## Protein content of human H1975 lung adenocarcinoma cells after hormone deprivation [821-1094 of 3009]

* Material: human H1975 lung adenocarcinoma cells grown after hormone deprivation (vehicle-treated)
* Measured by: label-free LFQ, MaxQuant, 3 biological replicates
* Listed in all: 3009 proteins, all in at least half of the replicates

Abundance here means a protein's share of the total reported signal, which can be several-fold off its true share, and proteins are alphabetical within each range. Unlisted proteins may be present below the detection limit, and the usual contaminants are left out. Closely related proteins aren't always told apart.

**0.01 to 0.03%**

| Gene | Description |
| --- | --- |
| ACIN1 | Apoptotic chromatin condensation inducer in the nucleus |
| ACP1 | Low molecular weight phosphotyrosine protein phosphatase |
| ACSL4 | Long-chain-fatty-acid--CoA ligase 4 |
| ACTL6A | Actin-like protein 6A |
| ADK | Adenosine kinase |
| ADSL | Adenylosuccinate lyase |
| AGPS | Alkyldihydroxyacetonephosphate synthase, peroxisomal |
| AIMP1 | Aminoacyl tRNA synthase complex-interacting multifunctional protein 1 |
| AK4 | Adenylate kinase 4, mitochondrial |
| ALDH1B1 | Aldehyde dehydrogenase X, mitochondrial |
| ANXA11 | Annexin A11 |
| ANXA7 | Annexin A7 |
| AP2B1 | AP-2 complex subunit beta |
| APOL2 | Apolipoprotein L2 |
| ARL6IP5 | PRA1 family protein 3 |
| ARPC2 | Actin-related protein 2/3 complex subunit 2 |
| ARPC4 | Actin-related protein 2/3 complex subunit 4 |
| ASL | Argininosuccinate lyase |
| ASPH | Aspartyl/asparaginyl beta-hydroxylase |
| ATL3 | Atlastin-3 |
| ATP1B3 | Sodium/potassium-transporting ATPase subunit beta-3 |
| ATP5MF | ATP synthase F(0) complex subunit f, mitochondrial |
| ATP5PO | ATP synthase peripheral stalk subunit OSCP, mitochondrial |
| BCAS2 | Pre-mRNA-splicing factor SPF27 |
| BCL2L13 | Bcl-2-like protein 13 |
| BLVRB | Flavin reductase (NADPH) |
| C9orf78 | Splicing factor C9orf78 |
| CACYBP | Calcyclin-binding protein |
| CAD | Multifunctional protein CAD |
| CALB2 | Calretinin |
| CAND1 | Cullin-associated NEDD8-dissociated protein 1 |
| CARHSP1 | Calcium-regulated heat-stable protein 1 |
| CCDC124 | Coiled-coil domain-containing protein 124 |
| CCS | Copper chaperone for superoxide dismutase |
| CD2AP | CD2-associated protein |
| CD47 | Leukocyte surface antigen CD47 |
| CD81 | CD81 antigen |
| CDH3 | Cadherin-3 |
| CDK1 | Cyclin-dependent kinase 1 |
| CETN2 | Centrin-2 |
| CIAPIN1 | Anamorsin |
| CIRBP | Cold-inducible RNA-binding protein |
| CLINT1 | Clathrin interactor 1 |
| COPB2 | Coatomer subunit beta' |
| COPG1 | Coatomer subunit gamma-1 |
| COPZ1 | Coatomer subunit zeta-1 |
| COX6A1 | Cytochrome c oxidase subunit 6A1, mitochondrial |
| CRIP2 | Cysteine-rich protein 2 |
| CRTAP | Cartilage-associated protein |
| CRYBG1 | Beta/gamma crystallin domain-containing protein 1 |
| CSRP1 | Cysteine and glycine-rich protein 1 |
| CTSL | Procathepsin L |
| CUTA | Protein CutA |
| DAP3 | Small ribosomal subunit protein mS29 |
| DCTN1 | Dynactin subunit 1 |
| DDRGK1 | DDRGK domain-containing protein 1 |
| DDX39A | ATP-dependent RNA helicase DDX39A |
| DEK | Protein DEK |
| DENR | Density-regulated protein |
| DKC1 | H/ACA ribonucleoprotein complex subunit DKC1 |
| DNAJA2 | DnaJ homolog subfamily A member 2 |
| DNAJC9 | DnaJ homolog subfamily C member 9 |
| DNM2 | Dynamin-2 |
| DPYSL2 | Dihydropyrimidinase-related protein 2 |
| DSP | Desmoplakin |
| DSTN | Destrin |
| DTYMK | Thymidylate kinase |
| DYNC1LI2 | Cytoplasmic dynein 1 light intermediate chain 2 |
| EBP | 3-beta-hydroxysteroid-Delta(8),Delta(7)-isomerase |
| EFTUD2 | 116 kDa U5 small nuclear ribonucleoprotein component |
| EIF1AX | Eukaryotic translation initiation factor 1A, X-chromosomal |
| EIF3D | Eukaryotic translation initiation factor 3 subunit D |
| EIF3E | Eukaryotic translation initiation factor 3 subunit E |
| EIF3F | Eukaryotic translation initiation factor 3 subunit F |
| EIF3J | Eukaryotic translation initiation factor 3 subunit J |
| EIF3K | Eukaryotic translation initiation factor 3 subunit K |
| EIF3L | Eukaryotic translation initiation factor 3 subunit L |
| EIF4A3 | Eukaryotic initiation factor 4A-III |
| EIF4E | Eukaryotic translation initiation factor 4E |
| EIF5B | Eukaryotic translation initiation factor 5B |
| ELOC | Elongin-C |
| ENSA | Alpha-endosulfine |
| EPN1 | Epsin-1 |
| EPPK1 | Epiplakin |
| EXOC3 | Exocyst complex component 3 |
| F11R | Junctional adhesion molecule A |
| FAM50A | Protein FAM50A |
| FARSA | Phenylalanine--tRNA ligase alpha subunit |
| FIS1 | Mitochondrial fission 1 protein |
| FKBP11 | Peptidyl-prolyl cis-trans isomerase FKBP11 |
| FUBP3 | Far upstream element-binding protein 3 |
| FXR1 | RNA-binding protein FXR1 |
| GAR1 | H/ACA ribonucleoprotein complex subunit 1 |
| GATD3 | Glutamine amidotransferase-like class 1 domain-containing protein 3, mitochondrial |
| GLRX5 | Glutaredoxin-related protein 5, mitochondrial |
| GNG10 | Guanine nucleotide-binding protein G(I)/G(S)/G(O) subunit gamma-10 |
| GNPDA1 | Glucosamine-6-phosphate deaminase 1 |
| GOLGA4 | Golgin subfamily A member 4 |
| GRHPR | Glyoxylate reductase/hydroxypyruvate reductase |
| GSPT1 | Eukaryotic peptide chain release factor GTP-binding subunit ERF3A |
| GTF2I | General transcription factor II-I |
| H1-1 | Histone H1.1 |
| H3C1/H3-4/H3-5 | Histone H3.1 |
| HADHB | Trifunctional enzyme subunit beta, mitochondrial |
| HARS1 | Histidine--tRNA ligase, cytoplasmic |
| HCFC1 | Host cell factor 1 |
| HDGFL2 | Hepatoma-derived growth factor-related protein 2 |
| HEXB | Beta-hexosaminidase subunit beta |
| HGS | Hepatocyte growth factor-regulated tyrosine kinase substrate |
| HIBADH | 3-hydroxyisobutyrate dehydrogenase, mitochondrial |
| HINT2 | Adenosine 5'-monophosphoramidase HINT2 |
| HK1 | Hexokinase-1 |
| HNRNPUL2 | Heterogeneous nuclear ribonucleoprotein U-like protein 2 |
| HSPBP1 | Hsp70-binding protein 1 |
| HUWE1 | E3 ubiquitin-protein ligase HUWE1 |
| IDH1 | Isocitrate dehydrogenase [NADP] cytoplasmic |
| INF2 | Inverted formin-2 |
| IPO5 | Importin-5 |
| LAMTOR5 | Ragulator complex protein LAMTOR5 |
| LARP1 | La-related protein 1 |
| LGALS3BP | Galectin-3-binding protein |
| LGMN | Legumain |
| LIN7C | Protein lin-7 homolog C |
| LMAN1 | Protein ERGIC-53 |
| LMAN2 | Vesicular integral-membrane protein VIP36 |
| LONP1 | Lon protease homolog, mitochondrial |
| LPCAT1 | Lysophosphatidylcholine acyltransferase 1 |
| LRRC40 | Leucine-rich repeat-containing protein 40 |
| LSM2 | U6 snRNA-associated Sm-like protein LSm2 |
| LSM8 | U6 snRNA-associated Sm-like protein LSm8 |
| MARS1 | Methionine--tRNA ligase, cytoplasmic |
| MAT2A | S-adenosylmethionine synthase isoform type-2 |
| MCM2 | DNA replication licensing factor MCM2 |
| MCM3 | DNA replication licensing factor MCM3 |
| MCU | Calcium uniporter protein, mitochondrial |
| METAP1 | Methionine aminopeptidase 1 |
| MISP | Mitotic interactor and substrate of PLK1 |
| MRPL54 | Large ribosomal subunit protein mL54 |
| MTCH2 | Mitochondrial carrier homolog 2 |
| MTREX | Exosome RNA helicase MTR4 |
| MTX2 | Metaxin-2 |
| MYBBP1A | Myb-binding protein 1A |
| MYCBP | c-Myc-binding protein |
| NAP1L4 | Nucleosome assembly protein 1-like 4 |
| NARS1 | Asparagine--tRNA ligase, cytoplasmic |
| NAT10 | RNA cytidine acetyltransferase |
| NAXE | NAD(P)H-hydrate epimerase |
| NDUFA5 | NADH dehydrogenase [ubiquinone] 1 alpha subcomplex subunit 5 |
| NDUFA7 | NADH dehydrogenase [ubiquinone] 1 alpha subcomplex subunit 7 |
| NDUFA8 | NADH dehydrogenase [ubiquinone] 1 alpha subcomplex subunit 8 |
| NDUFS3 | NADH dehydrogenase [ubiquinone] iron-sulfur protein 3, mitochondrial |
| NDUFV2 | NADH dehydrogenase [ubiquinone] flavoprotein 2, mitochondrial |
| NIPSNAP1 | Protein NipSnap homolog 1 |
| NOP16 | Nucleolar protein 16 |
| NOP2 | 28S rRNA (cytosine(4447)-C(5))-methyltransferase |
| NSUN2 | RNA cytosine C(5)-methyltransferase NSUN2 |
| NUP50 | Nuclear pore complex protein Nup50 |
| NUP62 | Nuclear pore glycoprotein p62 |
| OLA1 | Obg-like ATPase 1 |
| OPA1 | Dynamin-like GTPase OPA1, mitochondrial |
| PABPC4 | Polyadenylate-binding protein 4 |
| PALM2AKAP2 | PALM2-AKAP2 fusion protein |
| PDCD6IP | Programmed cell death 6-interacting protein |
| PDHB | Pyruvate dehydrogenase E1 component subunit beta, mitochondrial |
| PDLIM4 | PDZ and LIM domain protein 4 |
| PFAS | Phosphoribosylformylglycinamidine synthase |
| PFDN1 | Prefoldin subunit 1 |
| PFDN5 | Prefoldin subunit 5 |
| PFDN6 | Prefoldin subunit 6 |
| PGLS | 6-phosphogluconolactonase |
| PGM1 | Phosphoglucomutase-1 |
| POLR2A | DNA-directed RNA polymerase II subunit RPB1 |
| POLR2H | DNA-directed RNA polymerases I, II, and III subunit RPABC3 |
| PPIL1 | Peptidyl-prolyl cis-trans isomerase-like 1 |
| PRPF40A | Pre-mRNA-processing factor 40 homolog A |
| PRPS2 | Ribose-phosphate pyrophosphokinase 2 |
| PRRC2A | Protein PRRC2A |
| PSMA6 | Proteasome subunit alpha type-6 |
| PSMB6 | Proteasome subunit beta type-6 |
| PSMC4 | 26S proteasome regulatory subunit 6B |
| PSMC5 | 26S proteasome regulatory subunit 8 |
| PSMD13 | 26S proteasome non-ATPase regulatory subunit 13 |
| PSMD14 | 26S proteasome non-ATPase regulatory subunit 14 |
| PSMD3 | 26S proteasome non-ATPase regulatory subunit 3 |
| PSPC1 | Paraspeckle component 1 |
| PTGES2 | Prostaglandin E synthase 2 |
| PUF60 | Poly(U)-binding-splicing factor PUF60 |
| PXN | Paxillin |
| QARS1 | Glutamine--tRNA ligase |
| RAB2A | Ras-related protein Rab-2A |
| RAD23A | UV excision repair protein RAD23 homolog A |
| RALA | Ras-related protein Ral-A |
| RBM27 | RNA-binding protein 27 |
| RBM4 | RNA-binding protein 4 |
| RDX | Radixin |
| RNPS1 | RNA-binding protein with serine-rich domain 1 |
| RPL38 | Large ribosomal subunit protein eL38 |
| RPS23 | Small ribosomal subunit protein uS12 |
| RSL1D1 | Ribosomal L1 domain-containing protein 1 |
| RTRAF | RNA transcription, translation and transport factor protein |
| SAR1A | Small COPII coat GTPase SAR1A |
| SBDS | Ribosome maturation protein SBDS |
| SCO1 | Protein SCO1 homolog, mitochondrial |
| SDF2L1 | Stromal cell-derived factor 2-like protein 1 |
| SDF4 | 45 kDa calcium-binding protein |
| SEC22B | Vesicle-trafficking protein SEC22b |
| SEC61A1 | Protein transport protein Sec61 subunit alpha isoform 1 |
| SF3A2 | Splicing factor 3A subunit 2 |
| SF3B3 | Splicing factor 3B subunit 3 |
| SF3B4 | Splicing factor 3B subunit 4 |
| SF3B5 | Splicing factor 3B subunit 5 |
| SGTA | Small glutamine-rich tetratricopeptide repeat-containing protein alpha |
| SH3GL1 | Endophilin-A2 |
| SLC1A5 | Neutral amino acid transporter B(0) |
| SLC25A13 | Electrogenic aspartate/glutamate antiporter SLC25A13, mitochondrial |
| SMC3 | Structural maintenance of chromosomes protein 3 |
| SMNDC1 | Survival of motor neuron-related-splicing factor 30 |
| SNRPA1 | U2 small nuclear ribonucleoprotein A' |
| SNW1 | SNW domain-containing protein 1 |
| SNX3 | Sorting nexin-3 |
| SOD2 | Superoxide dismutase [Mn], mitochondrial |
| SPTLC1 | Serine palmitoyltransferase 1 |
| SRP9 | Signal recognition particle 9 kDa protein |
| SRRT | Serrate RNA effector molecule homolog |
| SSR1 | Translocon-associated protein subunit alpha |
| STAM | Signal transducing adapter molecule 1 |
| STX12 | Syntaxin-12 |
| SUCLG1 | Succinate--CoA ligase [ADP/GDP-forming] subunit alpha, mitochondrial |
| SUMF2 | Inactive C-alpha-formylglycine-generating enzyme 2 |
| SYNE2 | Nesprin-2 |
| SYNJ2BP | Synaptojanin-2-binding protein |
| TACO1 | Translational activator of cytochrome c oxidase 1 |
| TAGLN | Transgelin |
| TARS1 | Threonine--tRNA ligase 1, cytoplasmic |
| TBL2 | Transducin beta-like protein 2 |
| TBRG4 | FAST kinase domain-containing protein 4 |
| TCERG1 | Transcription elongation regulator 1 |
| TES | Testin |
| TFG | Protein TFG |
| TGFBI | Transforming growth factor-beta-induced protein ig-h3 |
| TGM2 | Protein-glutamine gamma-glutamyltransferase 2 |
| TIMM8A | Mitochondrial import inner membrane translocase subunit Tim8 A |
| TJP2 | Tight junction protein 2 |
| TLN1 | Talin-1 |
| TM9SF4 | Transmembrane 9 superfamily member 4 |
| TMED2 | Transmembrane emp24 domain-containing protein 2 |
| TMEM33 | Transmembrane protein 33 |
| TMOD3 | Tropomodulin-3 |
| TMX1 | Thioredoxin-related transmembrane protein 1 |
| TNKS1BP1 | 182 kDa tankyrase-1-binding protein |
| TOMM40 | Mitochondrial import receptor subunit TOM40 homolog |
| TP53 | Cellular tumor antigen p53 |
| TPP1 | Tripeptidyl-peptidase 1 |
| TRIM25 | E3 ubiquitin/ISG15 ligase TRIM25 |
| TRMT112 | Multifunctional methyltransferase subunit TRM112-like protein |
| TSN | Translin |
| TUBB4A | Tubulin beta-4A chain |
| TXNDC12 | Thioredoxin domain-containing protein 12 |
| UBAP2L | Ubiquitin-associated protein 2-like |
| UBE2D3 | Ubiquitin-conjugating enzyme E2 D3 |
| UBE2I | SUMO-conjugating enzyme UBC9 |
| UBE2S | Ubiquitin-conjugating enzyme E2 S |
| UBQLN2 | Ubiquilin-2 |
| UBTF | Nucleolar transcription factor 1 |
| UCHL3 | Ubiquitin carboxyl-terminal hydrolase isozyme L3 |
| UGGT1 | UDP-glucose:glycoprotein glucosyltransferase 1 |
| UGP2 | UTP--glucose-1-phosphate uridylyltransferase |
| UPF1 | Regulator of nonsense transcripts 1 |
| VAMP3 | Vesicle-associated membrane protein 3 |
| VAT1 | Synaptic vesicle membrane protein VAT-1 homolog |
| VDAC3 | Non-selective voltage-gated ion channel VDAC3 |
| VPS35 | Vacuolar protein sorting-associated protein 35 |
| YARS1 | Tyrosine--tRNA ligase, cytoplasmic |
| ZNF207 | BUB3-interacting and GLEBS motif-containing protein ZNF207 |